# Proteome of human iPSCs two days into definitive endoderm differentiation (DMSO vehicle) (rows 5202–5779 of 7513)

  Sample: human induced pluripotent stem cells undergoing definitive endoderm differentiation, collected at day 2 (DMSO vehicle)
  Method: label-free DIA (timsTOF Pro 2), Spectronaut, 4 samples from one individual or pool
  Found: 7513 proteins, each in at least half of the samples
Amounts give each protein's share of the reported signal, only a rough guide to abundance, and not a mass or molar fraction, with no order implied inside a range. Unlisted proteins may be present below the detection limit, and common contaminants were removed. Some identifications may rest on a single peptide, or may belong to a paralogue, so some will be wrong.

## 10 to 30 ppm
ACAP2 (Arf-GAP with coiled-coil, ANK repeat and PH domain-containing protein 2); ACOT1 (Acyl-coenzyme A thioesterase 1); ACVR1 (Activin receptor type-1); ADA (Adenosine deaminase); ADPGK (ADP-dependent glucokinase); AKAP9 (A-kinase anchor protein 9); ALAD (Delta-aminolevulinic acid dehydratase); ALG12 (Dol-P-Man:Man(7)GlcNAc(2)-PP-Dol alpha-1,6-mannosyltransferase); ALG13 (UDP-N-acetylglucosamine transferase subunit ALG13); ALG3 (Dol-P-Man:Man(5)GlcNAc(2)-PP-Dol alpha-1,3-mannosyltransferase); ALG6 (Dolichyl pyrophosphate Man9GlcNAc2 alpha-1,3-glucosyltransferase); ALKBH4 (Alpha-ketoglutarate-dependent dioxygenase alkB homolog 4); AMBRA1 (Activating molecule in BECN1-regulated autophagy protein 1); AMD1 (S-adenosylmethionine decarboxylase proenzyme); ANKZF1 (tRNA endonuclease ANKZF1); ANO6 (Anoctamin-6); AP3B2 (AP-3 complex subunit beta-2); AP4B1 (AP-4 complex subunit beta-1); AP5Z1 (AP-5 complex subunit zeta-1); ARAF (Serine/threonine-protein kinase A-Raf); ARHGAP26 (Rho GTPase-activating protein 26); ARHGAP35 (Rho GTPase-activating protein 35); ARHGEF18 (Rho guanine nucleotide exchange factor 18); ARHGEF5 (Rho guanine nucleotide exchange factor 5); ARL6IP4 (ADP-ribosylation factor-like protein 6-interacting protein 4).
ARMC10 (Armadillo repeat-containing protein 10); ARPIN (Arpin); ARVCF (Splicing regulator ARVCF); AS3MT (Arsenite methyltransferase); ASAP3 (Arf-GAP with SH3 domain, ANK repeat and PH domain-containing protein 3); ASPM (Abnormal spindle-like microcephaly-associated protein); ATG2B (Autophagy-related protein 2 homolog B); ATP2B4 (Plasma membrane calcium-transporting ATPase 4); B3GNT7 (UDP-GlcNAc:betaGal beta-1,3-N-acetylglucosaminyltransferase 7); BAD (Bcl2-associated agonist of cell death); BECN1 (Beclin-1); BIN1 (Myc box-dependent-interacting protein 1); BPNT2 (Golgi-resident adenosine 3',5'-bisphosphate 3'-phosphatase); BRCA1 (Breast cancer type 1 susceptibility protein); BRD1 (Bromodomain-containing protein 1); BRI3BP (BRI3-binding protein); BST2 (Bone marrow stromal antigen 2); C18orf21 (UPF0711 protein C18orf21); C1orf198 (Uncharacterized protein C1orf198); C2CD4C (C2 calcium-dependent domain-containing protein 4C); C3orf38 (Uncharacterized protein C3orf38); C4A/C4B (Complement C4-A); C6orf120 (UPF0669 protein C6orf120); CABIN1 (Calcineurin-binding protein cabin-1); CAMSAP1 (Calmodulin-regulated spectrin-associated protein 1).
CAPN15 (Calpain-15); CAPN2 (Calpain-2 catalytic subunit); CAPN7 (Calpain-7); CASP8 (Caspase-8); CAST (Calpastatin); CASTOR2 (Cytosolic arginine sensor for mTORC1 subunit 2); CAVIN1 (Caveolae-associated protein 1); CBLL1 (E3 ubiquitin-protein ligase Hakai); CBR4 (3-oxoacyl-[acyl-carrier-protein] reductase); CCDC22 (Coiled-coil domain-containing protein 22); CCDC50 (Coiled-coil domain-containing protein 50); CCNC (Cyclin-C); CCNL2 (Cyclin-L2); CCNT1 (Cyclin-T1); CD47 (Leukocyte surface antigen CD47); CDC25A (M-phase inducer phosphatase 1); CDC42EP3 (Cdc42 effector protein 3); CDC7 (Cell division cycle 7-related protein kinase); CDCA2 (Cell division cycle-associated protein 2); CDCA7 (Cell division cycle-associated protein 7); CDK17 (Cyclin-dependent kinase 17); CDPF1 (Cysteine-rich DPF motif domain-containing protein 1); CDS2 (Phosphatidate cytidylyltransferase 2); CDX2 (Homeobox protein CDX-2); CDYL (Chromodomain Y-like protein).
CECR2 (Chromatin remodeling regulator CECR2); CENPVL3 (Centromere protein V-like protein 3); CEP41 (Centrosomal protein of 41 kDa); CEP76 (Centrosomal protein of 76 kDa); CETN3 (Centrin-3); CHM (Rab proteins geranylgeranyltransferase component A 1); CHMP6 (Charged multivesicular body protein 6); CHPT1 (Cholinephosphotransferase 1); CHST6 (Carbohydrate sulfotransferase 6); CIC (Protein capicua homolog); CKAP2L (Cytoskeleton-associated protein 2-like); CKS2 (Cyclin-dependent kinases regulatory subunit 2); CLASRP (CLK4-associating serine/arginine rich protein); CLIP1 (CAP-Gly domain-containing linker protein 1); CLN5 (Bis(monoacylglycero)phosphate synthase CLN5); CMTM6 (CKLF-like MARVEL transmembrane domain-containing protein 6); CNNM3 (Metal transporter CNNM3); COA1 (Cytochrome c oxidase assembly factor 1 homolog); COCH (Cochlin); COG2 (Conserved oligomeric Golgi complex subunit 2); COL14A1 (Collagen alpha-1(XIV) chain); COMMD1 (COMM domain-containing protein 1); COMMD4 (COMM domain-containing protein 4); COMMD6 (COMM domain-containing protein 6); COMT (Catechol O-methyltransferase).
COX17 (Cytochrome c oxidase copper chaperone); CPTP (Ceramide-1-phosphate transfer protein); CREB3L2 (Cyclic AMP-responsive element-binding protein 3-like protein 2); CRLS1 (Cardiolipin synthase (CMP-forming)); CRTC3 (CREB-regulated transcription coactivator 3); CTU1 (Cytoplasmic tRNA 2-thiolation protein 1); CUEDC2 (CUE domain-containing protein 2); CYB561 (Transmembrane ascorbate-dependent reductase CYB561); CYFIP2 (Cytoplasmic FMR1-interacting protein 2); CYHR1 (Cysteine and histidine-rich protein 1); CYP20A1 (Cytochrome P450 20A1); DACT1 (Dapper homolog 1); DBT (Lipoamide acyltransferase component of branched-chain alpha-keto acid dehydrogenase complex, mitochondrial); DCAF1 (DDB1- and CUL4-associated factor 1); DCAF15 (DDB1- and CUL4-associated factor 15); DCBLD1 (Discoidin, CUB and LCCL domain-containing protein 1); DDX11 (ATP-dependent DNA helicase DDX11); DDX59 (Probable ATP-dependent RNA helicase DDX59); DENND2B (DENN domain-containing protein 2B); DHRS11 (Dehydrogenase/reductase SDR family member 11); DHRS13 (Dehydrogenase/reductase SDR family member 13); DHRS4 (Dehydrogenase/reductase SDR family member 4); DMAC2 (Distal membrane-arm assembly complex protein 2); DMAC2L (ATP synthase subunit s, mitochondrial); DMXL1 (DmX-like protein 1).
DNAJC17 (DnaJ homolog subfamily C member 17); DNLZ (DNL-type zinc finger protein); DOHH (Deoxyhypusine hydroxylase); DOLPP1 (Dolichyldiphosphatase 1); DONSON (Protein downstream neighbor of Son); DPH6 (Diphthine--ammonia ligase); ECE1 (Endothelin-converting enzyme 1); EDIL3 (EGF-like repeat and discoidin I-like domain-containing protein 3); EEF1AKMT1 (EEF1A lysine methyltransferase 1); EEF2K (Eukaryotic elongation factor 2 kinase); EFNA5 (Ephrin-A5); EGFLAM (Pikachurin); EHBP1 (EH domain-binding protein 1); ELL (RNA polymerase II elongation factor ELL); EMC9 (ER membrane protein complex subunit 9); EML1 (Echinoderm microtubule-associated protein-like 1); ENPP1 (Ectonucleotide pyrophosphatase/phosphodiesterase family member 1); EPC1 (Enhancer of polycomb homolog 1); EPM2AIP1 (EPM2A-interacting protein 1); EPS8L2 (Epidermal growth factor receptor kinase substrate 8-like protein 2); ERBIN (Erbin); ERGIC1 (Endoplasmic reticulum-Golgi intermediate compartment protein 1); ERVK-8/ERVK-9/ERVK-7/… (Endogenous retrovirus group K member 8 Gag polyprotein); ETNK1 (Ethanolamine kinase 1); ETV3 (ETS translocation variant 3).
EXTL3 (Exostosin-like 3); EYA3 (Protein phosphatase EYA3); FAHD1 (Oxaloacetate tautomerase FAHD1, mitochondrial); FAIM (Fas apoptotic inhibitory molecule 1); FAM120C (Constitutive coactivator of PPAR-gamma-like protein 2); FAM171A2 (Protein FAM171A2); FAM174B (Membrane protein FAM174B); FAM210A (Protein FAM210A); FAM76A (Protein FAM76A); FAM83G (Protein FAM83G); FAR2 (Fatty acyl-CoA reductase 2); FARS2 (Phenylalanine--tRNA ligase, mitochondrial); FASTKD1 (FAST kinase domain-containing protein 1, mitochondrial); FASTKD3 (FAST kinase domain-containing protein 3, mitochondrial); FBXO2 (F-box only protein 2); FBXO44 (F-box only protein 44); FGFR1 (Fibroblast growth factor receptor 1); FHIP2A (FHF complex subunit HOOK interacting protein 2A); FKBP9 (Peptidyl-prolyl cis-trans isomerase FKBP9); FLVCR1 (Choline/ethanolamine transporter FLVCR1); FNBP1 (Formin-binding protein 1); FOXO1 (Forkhead box protein O1); FOXO3 (Forkhead box protein O3); FRA10AC1 (Protein FRA10AC1); FUCA2 (Plasma alpha-L-fucosidase).
FXN (Frataxin, mitochondrial); GABPB1 (GA-binding protein subunit beta-1); GALNS (N-acetylgalactosamine-6-sulfatase); GALT (Galactose-1-phosphate uridylyltransferase); GCC1 (GRIP and coiled-coil domain-containing protein 1); GCC2 (GRIP and coiled-coil domain-containing protein 2); GDF15 (Growth/differentiation factor 15); GGNBP2 (Gametogenetin-binding protein 2); GID4 (Glucose-induced degradation protein 4 homolog); GK/GK3 (Glycerol kinase); GLIPR2 (Golgi-associated plant pathogenesis-related protein 1); GPAM (Glycerol-3-phosphate acyltransferase 1, mitochondrial); GPATCH3 (G patch domain-containing protein 3); GPATCH8 (G patch domain-containing protein 8); GPC2 (Glypican-2); GPN3 (GPN-loop GTPase 3); GPR143 (G-protein coupled receptor 143); GPR50 (Melatonin-related receptor); GPRC5B (G-protein coupled receptor family C group 5 member B); GRB14 (Growth factor receptor-bound protein 14); GRN (Progranulin); GSTM1 (Glutathione S-transferase Mu 1); GTF2A2 (Transcription initiation factor IIA subunit 2); GTPBP8 (GTP-binding protein 8); GUF1 (Translation factor GUF1, mitochondrial).
HACD2 (Very-long-chain (3R)-3-hydroxyacyl-CoA dehydratase 2); HAUS3 (HAUS augmin-like complex subunit 3); HAUS6 (HAUS augmin-like complex subunit 6); HDAC7 (Histone deacetylase 7); HIF1AN (Hypoxia-inducible factor 1-alpha inhibitor); HLA-F (HLA class I histocompatibility antigen, alpha chain F); HLTF (Helicase-like transcription factor); HMG20A (High mobility group protein 20A); HMGCL (Hydroxymethylglutaryl-CoA lyase, mitochondrial); HPGD (15-hydroxyprostaglandin dehydrogenase [NAD(+)]); HPS3 (BLOC-2 complex member HPS3); HSCB (Iron-sulfur cluster co-chaperone protein HscB); HSPA4L (Heat shock 70 kDa protein 4L); ICE1 (Little elongation complex subunit 1); IFRD1 (Interferon-related developmental regulator 1); IFT140 (Intraflagellar transport protein 140 homolog); IFT46 (Intraflagellar transport protein 46 homolog); IFT74 (Intraflagellar transport protein 74 homolog); IGSF1 (Immunoglobulin superfamily member 1); IMPACT (Protein IMPACT); INPP5K (Inositol polyphosphate 5-phosphatase K); IRAK1 (Interleukin-1 receptor-associated kinase 1); ISCA2 (Iron-sulfur cluster assembly 2 homolog, mitochondrial); ISG20L2 (Interferon-stimulated 20 kDa exonuclease-like 2); ITGA2 (Integrin alpha-2).
ITPRIP (Inositol 1,4,5-trisphosphate receptor-interacting protein); JADE2 (E3 ubiquitin-protein ligase Jade-2); JADE3 (Protein Jade-3); JAGN1 (Protein jagunal homolog 1); KANK2 (KN motif and ankyrin repeat domain-containing protein 2); KAT14 (Cysteine-rich protein 2-binding protein); KATNAL1 (Katanin p60 ATPase-containing subunit A-like 1); KHDC4 (KH homology domain-containing protein 4); KHDRBS3 (KH domain-containing, RNA-binding, signal transduction-associated protein 3); KIAA0319L (Dyslexia-associated protein KIAA0319-like protein); KIAA2013 (Uncharacterized protein KIAA2013); KIF21A (Kinesin-like protein KIF21A); KIF7 (Kinesin-like protein KIF7); KLHL4 (Kelch-like protein 4); KLHL9 (Kelch-like protein 9); KNL1 (Outer kinetochore KNL1 complex subunit KNL1); KTI12 (Protein KTI12 homolog); L3MBTL3 (Lethal(3)malignant brain tumor-like protein 3); LAMB2 (Laminin subunit beta-2); LAMC3 (Laminin subunit gamma-3); LAMTOR5 (Ragulator complex protein LAMTOR5); LARGE1 (Xylosyl- and glucuronyltransferase LARGE1); LCK (Tyrosine-protein kinase Lck); LDLRAP1 (Low density lipoprotein receptor adapter protein 1); LENG1 (Leukocyte receptor cluster member 1).
LHX1/LHX5 (LIM/homeobox protein Lhx1); LIMK2 (LIM domain kinase 2); LLPH (Protein LLP homolog); LMF2 (Lipase maturation factor 2); LRCH4 (Leucine-rich repeat and calponin homology domain-containing protein 4); LRP4 (Low-density lipoprotein receptor-related protein 4); LRRC41 (Leucine-rich repeat-containing protein 41); LXN (Latexin); LZTR1 (Leucine-zipper-like transcriptional regulator 1); MACO1 (Macoilin); MAD2L1BP (MAD2L1-binding protein); MAEA (E3 ubiquitin-protein transferase MAEA); MAN1A2 (Mannosyl-oligosaccharide 1,2-alpha-mannosidase IB); MAPRE3 (Microtubule-associated protein RP/EB family member 3); MARCHF5 (E3 ubiquitin-protein ligase MARCHF5); MCM8 (DNA helicase MCM8); MCRS1 (Microspherule protein 1); MDP1 (Magnesium-dependent phosphatase 1); MECR (Enoyl-[acyl-carrier-protein] reductase, mitochondrial); MED19 (Mediator of RNA polymerase II transcription subunit 19); MED30 (Mediator of RNA polymerase II transcription subunit 30); MEN1 (Menin); METTL25 (Probable methyltransferase-like protein 25); MFHAS1 (Malignant fibrous histiocytoma-amplified sequence 1); MFSD3 (Major facilitator superfamily domain-containing protein 3).
MGMT (Methylated-DNA--protein-cysteine methyltransferase); MICOS13 (MICOS complex subunit MIC13); MIER1 (Mesoderm induction early response protein 1); MKRN2 (E3 ubiquitin-protein ligase makorin-2); MLLT1 (Protein ENL); MLST8 (Target of rapamycin complex subunit LST8); MMP25 (Matrix metalloproteinase-25); MMS22L (Protein MMS22-like); MND1 (Meiotic nuclear division protein 1 homolog); MOCS2 (Molybdopterin synthase catalytic subunit); MORC3 (MORC family CW-type zinc finger protein 3); MOSPD2 (Motile sperm domain-containing protein 2); MPI (Mannose-6-phosphate isomerase); MPP2 (MAGUK p55 subfamily member 2); MRPL3 (Large ribosomal subunit protein uL3m); MRPL30 (Large ribosomal subunit protein uL30m); MRPL32 (Large ribosomal subunit protein bL32m); MRPL33 (Large ribosomal subunit protein bL33m); MSANTD2 (Myb/SANT-like DNA-binding domain-containing protein 2); MSX1 (Homeobox protein MSX-1); MT-ND2 (NADH-ubiquinone oxidoreductase chain 2); MT-ND4 (NADH-ubiquinone oxidoreductase chain 4); MTFR1 (Mitochondrial fission regulator 1); MTMR9 (Myotubularin-related protein 9); MTNAP1 (Mitochondrial nucleoid-associated protein 1).
MUL1 (Mitochondrial ubiquitin ligase activator of NFKB 1); MVB12A (Multivesicular body subunit 12A); MYL9 (Myosin regulatory light polypeptide 9); MYO1A (Unconventional myosin-Ia); N4BP2 (NEDD4-binding protein 2); NAPRT (Nicotinate phosphoribosyltransferase); NBEA (Neurobeachin); NCAM1 (Neural cell adhesion molecule 1); NCOA1 (Nuclear receptor coactivator 1); NDN (Necdin); NDRG2 (Protein NDRG2); NECTIN1 (Nectin-1); NEDD9 (Enhancer of filamentation 1); NEFM (Neurofilament medium polypeptide); NET1 (Neuroepithelial cell-transforming gene 1 protein); NME7 (Nucleoside diphosphate kinase homolog 7); NMT2 (Glycylpeptide N-tetradecanoyltransferase 2); NPTN (Neuroplastin); NR2C2AP (Nuclear receptor 2C2-associated protein); NR2F6 (Nuclear receptor subfamily 2 group F member 6); NRDE2 (Nuclear exosome regulator NRDE2); NSD1 (Histone-lysine N-methyltransferase, H3 lysine-36 specific); NSD2 (Histone-lysine N-methyltransferase NSD2); NSMCE2 (E3 SUMO-protein ligase NSE2); NSMCE4A (Non-structural maintenance of chromosomes element 4 homolog A).
NUBPL (Iron-sulfur cluster transfer protein NUBPL); NUDT15 (Nucleotide triphosphate diphosphatase NUDT15); NUF2 (Kinetochore protein Nuf2); OBSL1 (Obscurin-like protein 1); ODC1 (Ornithine decarboxylase); OFD1 (Centriole and centriolar satellite protein OFD1); OGDHL (2-oxoglutarate dehydrogenase-like, mitochondrial); OIP5 (Protein Mis18-beta); OLFM2 (Noelin-2); OMA1 (Metalloendopeptidase OMA1, mitochondrial); ORC5 (Origin recognition complex subunit 5); OSBPL5 (Oxysterol-binding protein-related protein 5); P4HTM (Transmembrane prolyl 4-hydroxylase); PABIR2 (PABIR family member 2); PACS1 (Phosphofurin acidic cluster sorting protein 1); PALM2AKAP2 (PALM2-AKAP2 fusion protein); PALS1 (Protein PALS1); PANK3 (Pantothenate kinase 3); PARP12 (Protein mono-ADP-ribosyltransferase PARP12); PARS2 (Probable proline--tRNA ligase, mitochondrial); PARVB (Beta-parvin); PBXIP1 (Pre-B-cell leukemia transcription factor-interacting protein 1); PCGF2 (Polycomb group RING finger protein 2); PCGF6 (Polycomb group RING finger protein 6); PCYOX1L (Prenylcysteine oxidase 1-like).
PDE9A (High affinity cGMP-specific 3',5'-cyclic phosphodiesterase 9A); PEX6 (Peroxisomal ATPase PEX6); PFKFB4 (6-phosphofructo-2-kinase/fructose-2,6-bisphosphatase 4); PGGHG (Protein-glucosylgalactosylhydroxylysine glucosidase); PHKB (Phosphorylase b kinase regulatory subunit beta); PHKG2 (Phosphorylase b kinase gamma catalytic chain, liver/testis isoform); PHLDA2 (Pleckstrin homology-like domain family A member 2); PI4KA (Phosphatidylinositol 4-kinase alpha); PIAS1 (E3 SUMO-protein ligase PIAS1); PIP4K2B (Phosphatidylinositol 5-phosphate 4-kinase type-2 beta); PKP4 (Plakophilin-4); PLCG2 (1-phosphatidylinositol 4,5-bisphosphate phosphodiesterase gamma-2); PLCH1 (1-phosphatidylinositol 4,5-bisphosphate phosphodiesterase eta-1); PLD2 (Phospholipase D2); PLEKHF1 (Pleckstrin homology domain-containing family F member 1); PLEKHG2 (Pleckstrin homology domain-containing family G member 2); PLPP5 (Phospholipid phosphatase 5); PLPP6 (Polyisoprenoid diphosphate/phosphate phosphohydrolase PLPP6); PLXNA1 (Plexin-A1); PLXNB2 (Plexin-B2); PMAIP1 (Phorbol-12-myristate-13-acetate-induced protein 1); PNISR (Arginine/serine-rich protein PNISR); POLR2E (DNA-directed RNA polymerases I, II, and III subunit RPABC1); POLR3H (DNA-directed RNA polymerase III subunit RPC8); POM121 (Nuclear envelope pore membrane protein POM 121).
POP4 (Ribonuclease P protein subunit p29); PPM1F (Protein phosphatase 1F); PPP6R1 (Serine/threonine-protein phosphatase 6 regulatory subunit 1); PREPL (Prolyl endopeptidase-like); PRKAR1B (cAMP-dependent protein kinase type I-beta regulatory subunit); PRMT6 (Protein arginine N-methyltransferase 6); PROM1 (Prominin-1); PROSER1 (Proline and serine-rich protein 1); PSRC1 (Proline/serine-rich coiled-coil protein 1); PTDSS2 (Phosphatidylserine synthase 2); PTGFRN (Prostaglandin F2 receptor negative regulator); PTP4A1 (Protein tyrosine phosphatase type IVA 1); PTPRA (Receptor-type tyrosine-protein phosphatase alpha); PTPRK (Receptor-type tyrosine-protein phosphatase kappa); PUS3 (tRNA pseudouridine(38/39) synthase); PUS7L (Pseudouridylate synthase PUS7L); RAB11A (Ras-related protein Rab-11A); RAB19 (Ras-related protein Rab-19); RAB24 (Ras-related protein Rab-24); RABEP1 (Rab GTPase-binding effector protein 1); RABEP2 (Rab GTPase-binding effector protein 2); RAD51AP1 (RAD51-associated protein 1); RAD51C (DNA repair protein RAD51 homolog 3); RAVER2 (Ribonucleoprotein PTB-binding 2); RBM23 (Probable RNA-binding protein 23).
RBMS2 (RNA-binding motif, single-stranded-interacting protein 2); RBSN (Rabenosyn-5); RCOR3 (REST corepressor 3); REL (Proto-oncogene c-Rel); RELCH (RAB11-binding protein RELCH); RFX7 (DNA-binding protein RFX7); RHBDD2 (Rhomboid domain-containing protein 2); RHPN2 (Rhophilin-2); RMI1 (RecQ-mediated genome instability protein 1); RNF10 (E3 ubiquitin-protein ligase RNF10); RNF25 (E3 ubiquitin-protein ligase RNF25); ROR1 (Inactive tyrosine-protein kinase transmembrane receptor ROR1); RPP21 (Ribonuclease P protein subunit p21); RPUSD3 (Mitochondrial mRNA pseudouridine synthase RPUSD3); RRAS (Ras-related protein R-Ras); RSF1 (Remodeling and spacing factor 1); RXRA (Retinoic acid receptor RXR-alpha); S100A9 (Protein S100-A9); SAMD4B (Protein Smaug homolog 2); SAP30 (Histone deacetylase complex subunit SAP30); SARAF (Store-operated calcium entry-associated regulatory factor); SCAP (Sterol regulatory element-binding protein cleavage-activating protein); SCFD2 (Sec1 family domain-containing protein 2); SDF2 (Stromal cell-derived factor 2); SDHAF3 (Succinate dehydrogenase assembly factor 3, mitochondrial).
SDHC (Succinate dehydrogenase cytochrome b560 subunit, mitochondrial); SEMA4B (Semaphorin-4B); SERF2 (Small EDRK-rich factor 2); SERINC3 (Serine incorporator 3); SETD6 (N-lysine methyltransferase SETD6); SETX (Probable helicase senataxin); SGTB (Small glutamine-rich tetratricopeptide repeat-containing protein beta); SHB (SH2 domain-containing adapter protein B); SIK2 (Serine/threonine-protein kinase SIK2); SINHCAF (SIN3-HDAC complex-associated factor); SIPA1L1 (Signal-induced proliferation-associated 1-like protein 1); SIPA1L2 (Signal-induced proliferation-associated 1-like protein 2); SLC17A5 (Sialin); SLC20A1 (Sodium-dependent phosphate transporter 1); SLC25A16 (Solute carrier family 25 member 16); SLC25A19 (Mitochondrial thiamine pyrophosphate carrier); SLC25A29 (Mitochondrial basic amino acids transporter); SLC27A2 (Long-chain fatty acid transport protein 2); SLC30A6 (Zinc transporter 6); SLC33A1 (Acetyl-coenzyme A transporter 1); SLC35B4 (Nucleotide sugar transporter SLC35B4); SLC37A4 (Glucose-6-phosphate exchanger SLC37A4); SLC38A10 (Solute carrier family 38 member 10); SLC38A9 (Neutral amino acid transporter 9); SLC4A10 (Sodium-driven chloride bicarbonate exchanger).
SLC7A6OS (Probable RNA polymerase II nuclear localization protein SLC7A6OS); SLC9A8 (Sodium/hydrogen exchanger 8); SLIT2 (Slit homolog 2 protein); SMG1 (Serine/threonine-protein kinase SMG1); SMPD1 (Sphingomyelin phosphodiesterase); SNAP29 (Synaptosomal-associated protein 29); SNIP1 (Smad nuclear-interacting protein 1); SNUPN (Snurportin-1); SNX15 (Sorting nexin-15); SOX13 (Transcription factor SOX-13); SP3 (Transcription factor Sp3); SPPL2B (Signal peptide peptidase-like 2B); SPTBN2 (Spectrin beta chain, non-erythrocytic 2); SRSF4 (Serine/arginine-rich splicing factor 4); SSBP3 (Single-stranded DNA-binding protein 3); STARD4 (StAR-related lipid transfer protein 4); STEAP3 (Metalloreductase STEAP3); STIL (SCL-interrupting locus protein); STK3 (Serine/threonine-protein kinase 3); STK38L (Serine/threonine-protein kinase 38-like); STOM (Stomatin); STRA6 (Receptor for retinol uptake STRA6); STX5 (Syntaxin-5); STX6 (Syntaxin-6); STXBP3 (Syntaxin-binding protein 3).
STYX (Serine/threonine/tyrosine-interacting protein); SUPT3H (Transcription initiation protein SPT3 homolog); SUV39H1 (Histone-lysine N-methyltransferase SUV39H1); SZRD1 (SUZ RNA-binding domain-containing); TAF12 (Transcription initiation factor TFIID subunit 12); TAF1A (TATA box-binding protein-associated factor RNA polymerase I subunit A); TAF1B (TATA box-binding protein-associated factor RNA polymerase I subunit B); TAF5L (TAF5-like RNA polymerase II p300/CBP-associated factor-associated factor 65 kDa subunit 5L); TAF9B (Transcription initiation factor TFIID subunit 9B); TAOK3 (Serine/threonine-protein kinase TAO3); TASOR2 (Protein TASOR 2); TAX1BP1 (Tax1-binding protein 1); TBC1D10B (TBC1 domain family member 10B); TCF20 (Transcription factor 20); TEAD4 (Transcriptional enhancer factor TEF-3); TERF2 (Telomeric repeat-binding factor 2); TERF2IP (Telomeric repeat-binding factor 2-interacting protein 1); TEX2 (Testis-expressed protein 2); TEX30 (Testis-expressed protein 30); TGFBR1 (TGF-beta receptor type-1); TGFBRAP1 (Transforming growth factor-beta receptor-associated protein 1); TIMM29 (Mitochondrial import inner membrane translocase subunit Tim29); TIMM9 (Mitochondrial import inner membrane translocase subunit Tim9); TLK1 (Serine/threonine-protein kinase tousled-like 1); TMED1 (Transmembrane emp24 domain-containing protein 1).
TMED3 (Transmembrane emp24 domain-containing protein 3); TMEM126B (Complex I assembly factor TMEM126B, mitochondrial); TMEM132A (Transmembrane protein 132A); TMEM165 (Putative divalent cation/proton antiporter TMEM165); TMEM237 (Transmembrane protein 237); TMEM245 (Transmembrane protein 245); TMEM259 (Membralin); TMEM39A (Transmembrane protein 39A); TMEM41A (Transmembrane protein 41A); TMEM63A (Mechanosensitive cation channel TMEM63A); TMPPE (Transmembrane protein with metallophosphoesterase domain); TNS3 (Tensin-3); TOMM7 (Mitochondrial import receptor subunit TOM7 homolog); TOR1AIP2 (Torsin-1A-interacting protein 2); TOR3A (Torsin-3A); TRAF6 (TNF receptor-associated factor 6); TRAPPC1 (Trafficking protein particle complex subunit 1); TRIM11 (E3 ubiquitin-protein ligase TRIM11); TRIM21 (E3 ubiquitin-protein ligase TRIM21); TRIM22 (E3 ubiquitin-protein ligase TRIM22); TRIM46 (Tripartite motif-containing protein 46); TRIT1 (tRNA dimethylallyltransferase); TTC13 (Tetratricopeptide repeat protein 13); TTC39B (Tetratricopeptide repeat protein 39B); TTC9 (Tetratricopeptide repeat protein 9A).
TXNL4A (Thioredoxin-like protein 4A); UACA (Uveal autoantigen with coiled-coil domains and ankyrin repeats); UBAC1 (Ubiquitin-associated domain-containing protein 1); UBE2B (Ubiquitin-conjugating enzyme E2 B); UBXN6 (UBX domain-containing protein 6); UEVLD (Ubiquitin-conjugating enzyme E2 variant 3); UNC119 (Protein unc-119 homolog A); UPRT (Uracil phosphoribosyltransferase homolog); UQCC1 (Ubiquinol-cytochrome c reductase complex assembly factor 1); UQCC5 (Ubiquinol-cytochrome c reductase complex assembly factor 5); USP36 (Ubiquitin carboxyl-terminal hydrolase 36); VKORC1L1 (Vitamin K epoxide reductase complex subunit 1-like protein 1); VLDLR (Very low-density lipoprotein receptor); VMA22 (Vacuolar ATPase assembly protein VMA22); VPS13A (Intermembrane lipid transfer protein VPS13A); VPS26B (Vacuolar protein sorting-associated protein 26B); VPS37C (Vacuolar protein sorting-associated protein 37C); WDR81 (WD repeat-containing protein 81); WDR89 (WD repeat-containing protein 89); XRCC4 (DNA repair protein XRCC4); XRN1 (5'-3' exoribonuclease 1); YEATS2 (YEATS domain-containing protein 2); YIF1A (Protein YIF1A); ZBED1 (E3 SUMO-protein ligase ZBED1); ZBTB33 (Transcriptional regulator Kaiso).
ZC3H7A (Zinc finger CCCH domain-containing protein 7A); ZCCHC2 (Zinc finger CCHC domain-containing protein 2); ZCCHC4 (rRNA N(6)-adenosine-methyltransferase ZCCHC4); ZDHHC3 (Palmitoyltransferase ZDHHC3); ZFY (Zinc finger Y-chromosomal protein); ZFYVE21 (Zinc finger FYVE domain-containing protein 21); ZHX2 (Zinc fingers and homeoboxes protein 2); ZMAT2 (Zinc finger matrin-type protein 2); ZNF22 (Zinc finger protein 22); ZNF254 (Zinc finger protein 254); ZNF280C (Zinc finger protein 280C); ZNF281 (Zinc finger protein 281); ZNF318 (Zinc finger protein 318); ZNF330 (Zinc finger protein 330); ZNF384 (Zinc finger protein 384); ZNF552 (Zinc finger protein 552); ZNF609 (Zinc finger protein 609); ZNF629 (Zinc finger protein 629); ZNF668 (Zinc finger protein 668); ZNF724 (Zinc finger protein 724); ZNF740 (Zinc finger protein 740); ZNF787 (Zinc finger protein 787); ZNF8 (Zinc finger protein 8); ZNF813 (Zinc finger protein 813); ZNF830 (Zinc finger protein 830).
ZSCAN10 (Zinc finger and SCAN domain-containing protein 10); ZSCAN25 (Zinc finger and SCAN domain-containing protein 25); ZUP1 (Zinc finger-containing ubiquitin peptidase 1).